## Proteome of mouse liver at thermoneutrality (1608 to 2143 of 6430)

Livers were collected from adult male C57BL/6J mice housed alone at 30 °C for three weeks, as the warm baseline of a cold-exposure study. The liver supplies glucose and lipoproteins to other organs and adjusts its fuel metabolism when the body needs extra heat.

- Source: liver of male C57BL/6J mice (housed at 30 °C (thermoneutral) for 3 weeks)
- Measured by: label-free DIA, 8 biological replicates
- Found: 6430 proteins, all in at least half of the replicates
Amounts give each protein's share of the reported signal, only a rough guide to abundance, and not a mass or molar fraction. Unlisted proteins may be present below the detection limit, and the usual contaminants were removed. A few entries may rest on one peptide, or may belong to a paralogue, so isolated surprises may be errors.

- Sf3b1  50 ppm
- Ccar1  50 ppm
- Flad1  50 ppm
- Aldh16a1  50 ppm
- Arl6ip5  50 ppm
- Coa7  50 ppm
- Lamp1  50 ppm
- Them4  50 ppm
- Enpp1  50 ppm
- Itih1  50 ppm
- Slc6a13  50 ppm
- Srp68  50 ppm
- Acsm2/Acsm1  50 ppm
- Snrpg  50 ppm
- Akr1b1  50 ppm
- Eif3g  49 ppm
- Gnpnat1  49 ppm
- Lars1  49 ppm
- Cnn2/Cnn3  49 ppm
- Pex19  49 ppm
- Vtn  49 ppm
- Larp1  49 ppm
- Eif2a  49 ppm
- Hnrnpa0  49 ppm
- Hp  49 ppm
- Jchain  49 ppm
- Ighm  49 ppm
- Hnrnpdl  49 ppm
- Hars1/Hars2  49 ppm
- Itih2  49 ppm
- Micos13  49 ppm
- Cd38  49 ppm
- Serpina3m  49 ppm
- Uqcr11  49 ppm
- Fcgr2  49 ppm
- Mlec  49 ppm
- Smc3  49 ppm
- Ssb  48 ppm
- Ehd1  48 ppm
- Hspa4l/Hspa4/Hsph1  48 ppm
- Vps4b/Vps4a  48 ppm
- Nmt1  48 ppm
- Blvra  48 ppm
- Rexo2  48 ppm
- Selenoo  48 ppm
- Htatip2  48 ppm
- Ap2s1  48 ppm
- Prkaca/Prkacb  48 ppm
- Bgn  48 ppm
- Vma21  48 ppm
- L2hgdh  48 ppm
- Sec22b  48 ppm
- Pir  48 ppm
- Grn  48 ppm
- Acsl4  48 ppm
- Lss  48 ppm
- Isca2  48 ppm
- Edf1  48 ppm
- Poldip2  47 ppm
- Coq3  47 ppm
- Pepd  47 ppm
- Pex5  47 ppm
- Sfxn2  47 ppm
- Wbp2  47 ppm
- Apool  47 ppm
- Ptprf/Ptprd  47 ppm
- Coq7  47 ppm
- Ckm/Ckb  47 ppm
- Mug2  47 ppm
- Ca14  47 ppm
- Dnm3  47 ppm
- Rsu1  47 ppm
- Coro1c  47 ppm
- Dcps  47 ppm
- Eif3l  47 ppm
- Stoml2  47 ppm
- Ap1m1  47 ppm
- Ppt1  47 ppm
- Mrpl16  47 ppm
- Ddx28  47 ppm
- Srrm2  46 ppm
- Tbcel  46 ppm
- Vkorc1  46 ppm
- FAM120A  46 ppm
- Tars3/Tars1  46 ppm
- Ddrgk1  46 ppm
- Sri  46 ppm
- Abracl  46 ppm
- Twf1  46 ppm
- Ccdc47  46 ppm
- Gng5  46 ppm
- Map4  46 ppm
- Rhoa  46 ppm
- Znf207  46 ppm
- Vps29  46 ppm
- Timm50  46 ppm
- Gnas  45 ppm
- Pabpn1  45 ppm
- Mia2  45 ppm
- Trappc3  45 ppm
- Snrpd2  45 ppm
- Cdk5rap3  45 ppm
- Armc1  45 ppm
- Nudt21  45 ppm
- Apmap  45 ppm
- Napsa  45 ppm
- Ufl1  45 ppm
- Cast  45 ppm
- Rtn4  45 ppm
- Psmb8  45 ppm
- Oxsm  44 ppm
- Naa15  44 ppm
- Iscu  44 ppm
- Top1  44 ppm
- Bzw1  44 ppm
- Rplp1  44 ppm
- Timm10  44 ppm
- Memo1  44 ppm
- Tma7  44 ppm
- Creld2  44 ppm
- Cryl1  44 ppm
- Tomm20  44 ppm
- Denr  44 ppm
- Elovl2  44 ppm
- Fdxr  44 ppm
- Pkp2  44 ppm
- Mycbp  44 ppm
- Mpdu1  44 ppm
- Sdc1  44 ppm
- Faf2  44 ppm
- Pfkfb1  44 ppm
- Pdlim5  43 ppm
- Eea1  43 ppm
- Atp6v1g1  43 ppm
- Psme3  43 ppm
- Tnks1bp1  43 ppm
- Dek  43 ppm
- Dnm1/Dnm2  43 ppm
- Mrpl11  43 ppm
- Dhrs11  43 ppm
- Rbm8a  43 ppm
- Epb41  43 ppm
- Tpd52  43 ppm
- Casp6  43 ppm
- Cdc37  43 ppm
- Mapk1  43 ppm
- Oxsr1  43 ppm
- Cd81  43 ppm
- Hp1bp3  43 ppm
- Apip  43 ppm
- Coro1b  43 ppm
- Aarsd1  43 ppm
- Cxadr  42 ppm
- Mcts1  42 ppm
- Scfd1  42 ppm
- Stat2  42 ppm
- Pspc1  42 ppm
- Opa1  42 ppm
- Epn1  42 ppm
- Spta1/Sptan1  42 ppm
- Mrc1  42 ppm
- Xpnpep1  42 ppm
- Vbp1  42 ppm
- Cops2  42 ppm
- Mrpl37  42 ppm
- Cavin2  42 ppm
- Cd47  42 ppm
- Aqp9  42 ppm
- Dlg1  42 ppm
- Slc6a12  42 ppm
- Ipo7  42 ppm
- Abca6  42 ppm
- Gale  42 ppm
- Mdp1  42 ppm
- Idh3g  42 ppm
- Ubap2l  42 ppm
- Pla2g12b  42 ppm
- Dazap1  42 ppm
- Stt3b  42 ppm
- Stim1  41 ppm
- Ostf1  41 ppm
- Mrpl58  41 ppm
- Mrps16  41 ppm
- Mtx2  41 ppm
- Sorbs1  41 ppm
- Ca8  41 ppm
- Eefsec  41 ppm
- Umps  41 ppm
- Nudt12  41 ppm
- Ndufaf2  41 ppm
- Abcf1  41 ppm
- Anxa3  41 ppm
- Nras/Kras  41 ppm
- Prps1  41 ppm
- Spcs3  41 ppm
- Ccdc124  41 ppm
- Tra2b  41 ppm
- Ppp1ca/Ppp1cb/Ppp1cc  41 ppm
- Stx12  41 ppm
- Utp15  41 ppm
- Eny2  41 ppm
- Eif1a/Eif1ax  41 ppm
- Usp24  41 ppm
- Qki  41 ppm
- Chp1  41 ppm
- Akap1  41 ppm
- Ufd1  41 ppm
- Ccdc89  40 ppm
- Vps25  40 ppm
- Pcyt1a  40 ppm
- Metap2  40 ppm
- Pnpt1  40 ppm
- Nploc4  40 ppm
- Hectd1  40 ppm
- S100a10  40 ppm
- Mtap  40 ppm
- Hmgn5  40 ppm
- G0s2  40 ppm
- Eif4g2  40 ppm
- Hnrnpul2  40 ppm
- Mocs3  40 ppm
- Lamtor1  40 ppm
- Pfdn6  40 ppm
- Cdh1  40 ppm
- Csde1  40 ppm
- Nup214  40 ppm
- Atp6v1e1  40 ppm
- Irgm1  40 ppm
- Gna11  39 ppm
- Ikbkg  39 ppm
- Mrps22  39 ppm
- Mat2b  39 ppm
- Abhd11  39 ppm
- Hspg2  39 ppm
- Sh3pxd2a  39 ppm
- Parl  39 ppm
- Ndufaf3  39 ppm
- Irf3  39 ppm
- Fkbp1a  39 ppm
- Snrpa  39 ppm
- B2m  39 ppm
- Afg3l2  39 ppm
- Snrnp200  39 ppm
- Gba1  39 ppm
- Eif2b4  39 ppm
- Lsr  39 ppm
- Srsf10  39 ppm
- Ssbp1  39 ppm
- Nudt5  39 ppm
- Dhrs7  39 ppm
- Uba3  39 ppm
- Upf2  39 ppm
- Nfu1  39 ppm
- Lpp  39 ppm
- Pex16  39 ppm
- Casp3  39 ppm
- Aimp2  39 ppm
- Nsf  39 ppm
- Sugct  39 ppm
- Slc29a1  38 ppm
- Khdrbs1  38 ppm
- Mrps34  38 ppm
- Strap  38 ppm
- Ruvbl2  38 ppm
- Mtfp1  38 ppm
- Acin1  38 ppm
- Ampd2  38 ppm
- Eif3e  38 ppm
- Nap1l4  38 ppm
- Arf5  38 ppm
- S100a11  38 ppm
- Nnmt  38 ppm
- Septin9  38 ppm
- Fubp1  38 ppm
- Cops4  38 ppm
- Sap18  38 ppm
- Mmab  38 ppm
- Snx12  38 ppm
- Asah1  38 ppm
- Des  38 ppm
- Ube2m  38 ppm
- Eif3h  38 ppm
- Cpped1  38 ppm
- Atg7  38 ppm
- Naga  38 ppm
- Uncharacterized protein C2orf72 homolog (Q9CYS6)  38 ppm
- Picalm  38 ppm
- Gsn  38 ppm
- Nup58  37 ppm
- Pitpnb  37 ppm
- Prpsap1  37 ppm
- Gar1  37 ppm
- Atp6v1a  37 ppm
- Impdh2  37 ppm
- Pym1  37 ppm
- Col18a1  37 ppm
- Hnrnph2  37 ppm
- Snap23  37 ppm
- Cops8  37 ppm
- Acot4  37 ppm
- Lin7c  37 ppm
- Prpsap2/Prpsap1  37 ppm
- Bche  37 ppm
- Ptbp2  37 ppm
- Ecm1  37 ppm
- Wars1  37 ppm
- Atp6v1b2  37 ppm
- Myo6  37 ppm
- Dpm1  37 ppm
- Dhcr7  37 ppm
- Tsfm  37 ppm
- C8a  37 ppm
- Ppp1cb  37 ppm
- Tango2  37 ppm
- Pla2g15  37 ppm
- Tpm2  36 ppm
- Slc25a42  36 ppm
- Pfdn2  36 ppm
- Sntb1  36 ppm
- Stau1  36 ppm
- Ndufaf4  36 ppm
- Sgta  36 ppm
- Pxmp4  36 ppm
- Tmem214  36 ppm
- Clip1  36 ppm
- Tmprss11b  36 ppm
- Gas2  36 ppm
- Usp9x  36 ppm
- Pafah1b1  36 ppm
- Fads6  36 ppm
- Sc5d  36 ppm
- Fermt2  36 ppm
- Igbp1  36 ppm
- Bcl2l13  36 ppm
- Hsph1  36 ppm
- Thrap3  36 ppm
- Hdhd5  36 ppm
- Vnn1  36 ppm
- Gart  36 ppm
- Mrpl40  36 ppm
- Usp47  36 ppm
- Tmod3  36 ppm
- Ubr4  36 ppm
- Stat1  36 ppm
- Cacybp  36 ppm
- Dsp  36 ppm
- Usp10  36 ppm
- Pex6  36 ppm
- Ceacam1  36 ppm
- Ece1  36 ppm
- Ruvbl1  36 ppm
- Rangap1  36 ppm
- Slc16a1  36 ppm
- Zmpste24  35 ppm
- Mrpl24  35 ppm
- Ilf2  35 ppm
- Pals2  35 ppm
- Ufsp2  35 ppm
- Snrpa1  35 ppm
- Srrt  35 ppm
- Mapre1/Mapre3  35 ppm
- Ptcd3  35 ppm
- Mindy1  35 ppm
- Fam210a  35 ppm
- Puf60  35 ppm
- Atad1  35 ppm
- Dr1  35 ppm
- Mrps24  35 ppm
- Map2k1/Map2k2  35 ppm
- Mtnd1  35 ppm
- Agt  35 ppm
- Mtnd5  35 ppm
- Cyp4b1  35 ppm
- Prkar1a  35 ppm
- Fuom  35 ppm
- Cnn1/Cnn3  35 ppm
- Vps36  35 ppm
- Npepps  35 ppm
- Cmah  35 ppm
- Syap1  35 ppm
- Taok3  35 ppm
- Atp6v1f  35 ppm
- Mrpl19  35 ppm
- Metap1  35 ppm
- Cstf2  35 ppm
- Prkaa2  35 ppm
- Pck2/Pck1  35 ppm
- Osbpl1a  35 ppm
- Actr1a/Actr1b  35 ppm
- Ccdc25  35 ppm
- Sf3a1  35 ppm
- Dbnl  35 ppm
- Tomm5  35 ppm
- Tagln3/Tagln2  35 ppm
- Mrpl17  35 ppm
- Ergic1  34 ppm
- Mrpl45  34 ppm
- Myo1c  34 ppm
- Crkl  34 ppm
- Nup93  34 ppm
- Tmem109  34 ppm
- Nudcd2  34 ppm
- Nptn  34 ppm
- Myo18a  34 ppm
- Lhpp  34 ppm
- Ptprb/Ptbp1/Ptbp3  34 ppm
- Arl8a/Arl8b  34 ppm
- Alg5  34 ppm
- Cd36  34 ppm
- Palld  34 ppm
- Guk1  34 ppm
- Arl6ip1  34 ppm
- Emc1  34 ppm
- Rpl37a  34 ppm
- Nln  34 ppm
- Htra2  34 ppm
- Ppox  34 ppm
- Phykpl  34 ppm
- Dag1  34 ppm
- Dhx15  34 ppm
- Ehd2  34 ppm
- Srpra  34 ppm
- Naa50  34 ppm
- Mtfr1l  34 ppm
- Sgpl1  33 ppm
- Cul1  33 ppm
- Amfr  33 ppm
- Ptpa  33 ppm
- Magt1  33 ppm
- Cops6  33 ppm
- Mrps6  33 ppm
- Fkbp5  33 ppm
- C4b  33 ppm
- Man2a1  33 ppm
- Lyn  33 ppm
- Cadm1  33 ppm
- Sf3b3  33 ppm
- Hspb1  33 ppm
- Ppat  33 ppm
- Fndc3a  33 ppm
- Krtcap2  33 ppm
- Lyrm4  33 ppm
- Uap1l1  33 ppm
- Pfkl  33 ppm
- Mrpl41  33 ppm
- Psmb10  33 ppm
- Pgm3  33 ppm
- Hsd17b7  33 ppm
- Plpp3  33 ppm
- Cmas  33 ppm
- Erlin2/Erlin1  33 ppm
- Hmgb3  33 ppm
- Tpk1  33 ppm
- Ppp2r5a  33 ppm
- Hexb  33 ppm
- Mrpl50  33 ppm
- Tsn  33 ppm
- Baiap2  33 ppm
- Tmlhe  33 ppm
- Ralb  33 ppm
- Phpt1  33 ppm
- Gnai3  33 ppm
- Dhrs7b  33 ppm
- Sec23ip  32 ppm
- Dhx29  32 ppm
- Tnpo1  32 ppm
- Rabif  32 ppm
- Acnat1  32 ppm
- Mbnl2/Mbnl1  32 ppm
- Nudt14  32 ppm
- Kpna3  32 ppm
- Parva  32 ppm
- Oxa1l  32 ppm
- Vamp8  32 ppm
- Tbc1d15  32 ppm
- Bola3  32 ppm
- Eif4a3  32 ppm
- Nif3l1  32 ppm
- Slc67a1  32 ppm
- Pgm2  32 ppm
- Eif3m  32 ppm
- Ergic3  32 ppm
- Csnk2b  32 ppm
- Adss1/Adss2  32 ppm
- Tln2  32 ppm
- Clec4f  32 ppm
- Mapk3  32 ppm
- Mob1b/Mob1a  32 ppm
- Ifitm2/Ifitm3  32 ppm
- Lmf1  32 ppm
- Tapbp  32 ppm
- Rufy3  32 ppm
- Pfas  32 ppm
- Mrpl39  32 ppm
- Dnm2  32 ppm
- Tram1  32 ppm
- Cbx3  32 ppm
- Pfkm  32 ppm
- Snap29  32 ppm
- Paqr9  32 ppm
- Zc3h15  31 ppm
- Mapre3  31 ppm
- Acot7  31 ppm
- Prpf19  31 ppm
- Nucks1  31 ppm
- Manba  31 ppm
- Xpo7  31 ppm
- Tat  31 ppm
- Ncstn  31 ppm
- Gmfb  31 ppm
- Btd  31 ppm
- Pitrm1  31 ppm
- Ambp  31 ppm
- Nagk  31 ppm
- Yars2  31 ppm
- Srsf6  31 ppm
- Cfb  31 ppm
- Prrc1  31 ppm
- Sdsl  31 ppm
- Lrrc47  31 ppm
- Kctd12  31 ppm
- Prxl2b  31 ppm
- Vps13c  31 ppm
- Galns  31 ppm
- Ubqln2  31 ppm
- Mrps28  31 ppm
- Gnb4/Gnb1/Gnb2  31 ppm
- Rnaset2a/Rnaset2b  31 ppm
- Fam234a  31 ppm
- Dcakd  31 ppm
- Pdk2  31 ppm
- Sdhd  31 ppm
- Ptrh2  31 ppm
- Fmr1/Fxr1/Fxr2  31 ppm
- Tm9sf4  31 ppm
- Dnajb4  31 ppm